## Caenorhabditis elegans klp-4 (Kinesin-like protein)

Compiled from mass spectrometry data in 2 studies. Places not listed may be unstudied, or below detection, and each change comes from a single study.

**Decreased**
- UV-B (60 mJ/cm2, 6 h) vs mock treatment — whole L1 larvae of Caenorhabditis elegans (wild type N2) — 1.8× (n=5)
- UV-B (60 mJ/cm2, 6 h) vs mock treatment — whole L1 larvae of Caenorhabditis elegans lin-52(n771) mutants — 1.8× (n=5)

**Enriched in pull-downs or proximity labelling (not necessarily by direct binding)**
- UFD-3 TurboID pull-down vs no TurboID control — streptavidin pull-downs from Caenorhabditis elegans worms — quantified only in UFD-3 TurboID (n=3)